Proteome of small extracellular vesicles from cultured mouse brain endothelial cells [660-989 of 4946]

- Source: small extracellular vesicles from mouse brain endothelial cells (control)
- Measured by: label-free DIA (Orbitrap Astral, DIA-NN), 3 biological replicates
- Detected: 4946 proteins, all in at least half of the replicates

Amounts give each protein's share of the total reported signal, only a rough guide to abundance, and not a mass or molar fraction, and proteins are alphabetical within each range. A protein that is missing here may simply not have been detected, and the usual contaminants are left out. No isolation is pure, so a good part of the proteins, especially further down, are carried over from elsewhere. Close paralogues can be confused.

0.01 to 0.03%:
Aacs: usual location: cytoplasm and cytosol; Acly: usual location: cytoplasm and cytosol; Aco1: usual location: cytoplasm and cytosol; Acsl5: usual location: mitochondrion and endoplasmic reticulum; Acyp1; Adcy4: usual location: cell membrane and cytoplasm; Adgrf5: usual location: cell membrane; Adk: usual location: nucleus and cytoplasm; Aebp1: usual location: secreted and cytoplasm; Afdn: usual location: cell junction and adherens junction; Akr1a1: usual location: cytoplasm and cytosol; Akr1b10; Aldoc; Ankfy1: usual location: cytoplasm and endosome membrane; Anp32b: usual location: nucleus; Ap2b1: usual location: cell membrane and membrane; Apod: usual location: secreted; Arcn1: usual location: cytoplasm and Golgi; Arhgap35: usual location: cytoplasm and cytoskeleton; Arhgdib: usual location: cytoplasm and cytosol; Arl6ip1: usual location: endomembrane system and endoplasmic reticulum; Arl8b: usual location: late endosome membrane and lysosome; Arpc4: usual location: cytoplasm and cytoskeleton; Asah1: usual location: lysosome and secreted.
Asns; Baiap2: usual location: cytoplasm and membrane; Bhmt: usual location: cytoplasm and cytosol; Bsg: usual location: cell membrane and photoreceptor inner segment; C2: usual location: secreted and cell surface; Cand2: usual location: nucleus; Canx: usual location: endoplasmic reticulum and mitochondrion; Capns1: usual location: cytoplasm and cell membrane; Carm1: usual location: nucleus and cytoplasm; Cavin2: usual location: cytoplasm and cytosol; Cd2bp2: usual location: cytoplasm and nucleus; Cemip2: usual location: cell membrane; Chmp4b: usual location: cytoplasm and cytosol; Chordc1; Clca3a1: usual location: cell membrane; Clta: usual location: cytoplasmic vesicle membrane and membrane; Cnot11: usual location: cytoplasm and nucleus; Cnot6: usual location: cytoplasm and nucleus; Coasy: usual location: cytoplasm and mitochondrion; Col1a2: usual location: secreted and extracellular space; Col6a2: usual location: secreted and extracellular space; Copa: usual location: cytoplasm and Golgi; Copg1: usual location: cytoplasm and cytosol; Copg2: usual location: cytoplasm and cytosol.
Coro1a: usual location: cytoplasm and cytoskeleton; Coro1c: usual location: cell membrane and cell projection; Cpne3: usual location: nucleus and cytoplasm; Cpsf1: usual location: nucleus and nucleoplasm; Cr1l: usual location: membrane; Csrp1: usual location: nucleus; Cstb: usual location: cytoplasm; Cstf3: usual location: nucleus; Ctbp2: usual location: nucleus and synapse; Ctnna1: usual location: cytoplasm and cytoskeleton; Ctnnd1: usual location: cell junction and adherens junction; Ctps1: usual location: cytoplasm and cytosol; Ctsa: usual location: lysosome; Cttnbp2nl: usual location: cell projection and lamellipodium; Cul5: usual location: nucleus; Dgkh: usual location: cytoplasm and cell membrane; Dhrs4: usual location: peroxisome; Dip2b: usual location: cell projection and dendrite; Dip2c; Dnaja2: usual location: membrane; Dnajc5: usual location: cytoplasm and cytosol; Dnajc9: usual location: nucleus and cytoplasm; Dnm3: usual location: cytoplasm and cytoskeleton; Dnpep: usual location: cytoplasm.
Dynll1: usual location: cytoplasm and cytoskeleton; Dynll2: usual location: cytoplasm and cytoskeleton; Eed: usual location: nucleus and chromosome; Eef1d: usual location: nucleus; Efemp1: usual location: secreted and extracellular space; Eftud2: usual location: nucleus; Eif3d: usual location: cytoplasm; Eif3e: usual location: cytoplasm and nucleus; Eif3h: usual location: cytoplasm; Eif3l: usual location: cytoplasm; Eif3m: usual location: cytoplasm; Eif4a2; Eif4e2: usual location: cytoplasm and p-body; Elp1: usual location: cytoplasm and nucleus; Entpd1: usual location: membrane and caveola; Epm2aip1: usual location: endoplasmic reticulum; Erlin2: usual location: endoplasmic reticulum; Ero1a: usual location: endoplasmic reticulum and Golgi; Etfa: usual location: mitochondrion; Ethe1: usual location: cytoplasm and nucleus; Ext1: usual location: Golgi and endoplasmic reticulum; FAM120A: usual location: cytoplasm and cell membrane; Fam3c: usual location: secreted and cytoplasmic vesicle; Fhod1: usual location: cytoplasm and cytosol.
Fkbp15: usual location: cytoplasm and cell projection; Flt4: usual location: cell membrane and cytoplasm; Frg1: usual location: nucleus and cajal body; Fuca2: usual location: secreted; Galnt10: usual location: Golgi; Gdf15: usual location: secreted; Gfm1: usual location: mitochondrion; Git2; Gna11: usual location: cell membrane and cytoplasm; Gnai3: usual location: cytoplasm and cell membrane; Gpi: usual location: cytoplasm and secreted; Gpr107: usual location: cell membrane and Golgi; Gps1: usual location: cytoplasm and nucleus; Gspt1; Gtpbp1: usual location: cytoplasm; Gys1; Hcfc1: usual location: nucleus and cytoplasm; Hdgfl2: usual location: cytoplasm and nucleus; Hectd1; Hgd; Hnrnpa1: usual location: nucleus and cytoplasm; Hnrnpc: usual location: nucleus; Hspa1b/Hspa1a: usual location: cytoplasm and cytoskeleton; Hspa1l.
Hspa9: usual location: mitochondrion and nucleus; Hspd1: usual location: mitochondrion; Iah1; Icam2: usual location: membrane and cell projection; Ifi47; Ifitm2: usual location: cell membrane and lysosome; Ift140: usual location: cytoplasm and cytoskeleton; Ikbkb: usual location: cytoplasm and nucleus; Impdh2: usual location: cytoplasm and nucleus; Ints3: usual location: nucleus and cytoplasm; Ipo7: usual location: cytoplasm and nucleus; Iqgap1: usual location: cell membrane and nucleus; Itga4: usual location: membrane; Itga7: usual location: membrane; Kif5b: usual location: cytoplasm and cytoskeleton; Kirrel1: usual location: cell membrane; Kpna4: usual location: cytoplasm and nucleus; Kras: usual location: cell membrane and endomembrane system; Lancl2: usual location: nucleus and cytoplasm; Lbp: usual location: secreted and cytoplasmic granule membrane; Ldhb: usual location: cytoplasm and mitochondrion; Lgals9: usual location: cytoplasm and nucleus; Lrch1: usual location: cytoplasm; Lyn: usual location: cell membrane and nucleus.
Lypla2: usual location: cytoplasm; Map2k1: usual location: cytoplasm and cytoskeleton; Mapk1: usual location: cytoplasm and cytoskeleton; Marcksl1: usual location: cytoplasm and cytoskeleton; Mat2a; Mcam: usual location: membrane; Mdh2: usual location: mitochondrion; Mkln1: usual location: cytoplasm and cytosol; Mlkl: usual location: cytoplasm and cell membrane; Morc3: usual location: nucleus and nucleoplasm; Morf4l2: usual location: nucleus; Mov10: usual location: cytoplasm and p-body; Mrpl39: usual location: mitochondrion; Msh2: usual location: nucleus and chromosome; Msh6: usual location: nucleus and chromosome; Myadm: usual location: membrane; Mylk: usual location: cytoplasm and cell projection; Myo1d: usual location: cytoplasm and perikaryon; Naa15: usual location: cytoplasm and nucleus; Naa35: usual location: cytoplasm; Nars1: usual location: cytoplasm; Ncapg; Ncstn: usual location: membrane and cytoplasmic vesicle membrane; Ndrg1: usual location: cytoplasm and cytosol.
Nedd4: usual location: cytoplasm and nucleus; Ngly1: usual location: cytoplasm; Nid2: usual location: secreted and extracellular space; Nisch: usual location: cell membrane and cytoplasm; Nptn: usual location: cell membrane and postsynaptic density; Nptx1: usual location: secreted and cytoplasmic vesicle; Nrp2: usual location: membrane; Nsf: usual location: cytoplasm; Nt5c3b: usual location: cytoplasm; Oxct1: usual location: mitochondrion; Pafah1b1: usual location: cytoplasm and cytoskeleton; Pak2: usual location: cytoplasm and nucleus; Parg: usual location: nucleus; Parvb: usual location: cell junction and focal adhesion; Pcdhgc3; Pcolce: usual location: secreted; Pebp1: usual location: cytoplasm; Phb1: usual location: mitochondrion and nucleus; Phka2: usual location: cell membrane; Pitrm1: usual location: mitochondrion; Plcd1; Pld1: usual location: cytoplasm and perinuclear region; Pld2: usual location: cell membrane; Plek.
Plk1: usual location: nucleus and chromosome; Plxnd1: usual location: cell membrane and cell projection; Pmm1: usual location: cytoplasm; Pnpla2: usual location: lipid droplet and cell membrane; Podn: usual location: secreted and extracellular space; Polr3b: usual location: nucleus and cytoplasm; Ppp2ca: usual location: cytoplasm and nucleus; Ppp2r2a; Ppp2r5d; Ppp6r1: usual location: cytoplasm; Prkar2b: usual location: cytoplasm and cell membrane; Prpf19: usual location: nucleus and nucleoplasm; Prpsap1; Psmc4: usual location: cytoplasm and nucleus; Psmd10: usual location: cytoplasm and nucleus; Psmd12; Psmd14; Psmd6; Psmd7; Psme1; Ptbp1: usual location: nucleus; Ptpn9: usual location: cytoplasm; Ptprm: usual location: cell membrane; Puf60: usual location: nucleus.
Pvr; Pygl: usual location: cytoplasm and cytosol; Rab2a: usual location: endoplasmic reticulum and melanosome; Rab3gap1: usual location: cytoplasm and endoplasmic reticulum; Rab5a: usual location: cell membrane and early endosome membrane; Rabep2: usual location: cytoplasm and early endosome; Rad50: usual location: nucleus and chromosome; Raet1e: usual location: cell membrane; Rai14: usual location: cytoplasm and cytoskeleton; Ranbp1; Rap2b: usual location: recycling endosome membrane; Rbbp7: usual location: nucleus; Rcn1: usual location: endoplasmic reticulum; Rhob: usual location: late endosome membrane and cell membrane; Rhog: usual location: cell membrane; Rnaseh2b: usual location: nucleus; Rnh1: usual location: cytoplasm and nucleus; Robo4; Rp2: usual location: cell membrane and cell projection; Rpap3; Rpl10: usual location: cytoplasm; Rpl14: usual location: cytoplasm; Rpl15: usual location: cytoplasm; Rpl18a: usual location: cytoplasm.
Rpl24: usual location: cytoplasm; Rpl27a: usual location: cytoplasm; Rpl3: usual location: nucleus and nucleolus; Rpl34: usual location: cytoplasm and cytosol; Rpl6: usual location: cytoplasm and cytosol; Rpl7: usual location: cytoplasm; Rpl9: usual location: cytoplasm; Rplp2; Rps11: usual location: cytoplasm and nucleus; Rps12: usual location: nucleus and nucleolus; Rps13: usual location: cytoplasm and nucleus; Rps23: usual location: cytoplasm and cytosol; Rps24: usual location: cytoplasm and nucleus; Rps27: usual location: cytoplasm and nucleus; Rptor: usual location: cytoplasm and lysosome; Rsu1; Ruvbl1: usual location: nucleus and nucleoplasm; Sacm1l: usual location: endoplasmic reticulum and Golgi; Sars1: usual location: cytoplasm and nucleus; Scpep1: usual location: secreted; Sdha: usual location: mitochondrion; Sec13: usual location: cytoplasmic vesicle and copii-coated vesicle membrane; Sema4c: usual location: postsynaptic density membrane and cytoplasmic vesicle; Septin8: usual location: cytoplasm and cytoskeleton.
Septin9: usual location: cytoplasm and cytoskeleton; Set: usual location: cytoplasm and cytosol; Sf3b1: usual location: nucleus; Sh2d3c: usual location: cytoplasm and cell membrane; Shroom4: usual location: cytoplasm and cytoskeleton; Slc12a2: usual location: basolateral cell membrane; Slc25a5: usual location: mitochondrion and membrane; Slc38a1: usual location: cell membrane; Slc7a1: usual location: cell membrane; Smg1: usual location: nucleus and cytoplasm; Smpdl3b: usual location: secreted and cell membrane; Snrnp40: usual location: nucleus; Sod1: usual location: cytoplasm and nucleus; Sparc: usual location: secreted and extracellular space; Spn: usual location: membrane and cell projection; Spr: usual location: cytoplasm; Srm; St13: usual location: cytoplasm; Stam2: usual location: cytoplasm and early endosome membrane; Stambp: usual location: nucleus and membrane; Ston1: usual location: cytoplasm and membrane; Stx12: usual location: endosome membrane and Golgi; Stx4: usual location: cell membrane and cell projection; Supt16h: usual location: nucleus and chromosome.
Swap70: usual location: cytoplasm and cell membrane; Sympk: usual location: cytoplasm and cytoskeleton; Taok1: usual location: cytoplasm; Tbc1d2: usual location: cytoplasm and cytoplasmic vesicle; Tek: usual location: cell membrane and cell junction; Thbd: usual location: membrane; Thbs3; Thumpd3: usual location: cytoplasm; Timp1: usual location: secreted; Tjp1: usual location: cell membrane and cell junction; Tkt; Tln2: usual location: cytoplasm and cell junction; Tmem30a: usual location: membrane and cell membrane; Tmpo: usual location: nucleus and chromosome; Tnpo3: usual location: nucleus and cytoplasm; Toe1: usual location: nucleus and nucleolus; Tpm1: usual location: cytoplasm and cytoskeleton; Tpm3: usual location: cytoplasm and cytoskeleton; Tpm4: usual location: cytoplasm and cytoskeleton; Tpp2: usual location: cytoplasm and nucleus; Trim28: usual location: nucleus; Trip12: usual location: nucleus and nucleoplasm; Tsg101: usual location: cytoplasm and early endosome membrane; Tspan5: usual location: cell membrane.
Ttc7b: usual location: cytoplasm and cytosol; Ttll12: usual location: cytoplasm and midbody; Ttyh3: usual location: cell membrane; Ube2v2; Umps; Usp9x: usual location: cytoplasm and cytosol; Utrn; Vcl: usual location: cell membrane and cell junction; Vps28: usual location: cell membrane and late endosome membrane; Vps35: usual location: cytoplasm and membrane; Vps39: usual location: cytoplasm and lysosome; Vps51: usual location: Golgi and recycling endosome; Vrk2: usual location: cytoplasm and endoplasmic reticulum; Wars1: usual location: cytoplasm; Xpot: usual location: nucleus and cytoplasm; Ywhab: usual location: cytoplasm and melanosome; Ywhah: usual location: cytoplasm; Zpr1: usual location: nucleus and cytoplasm.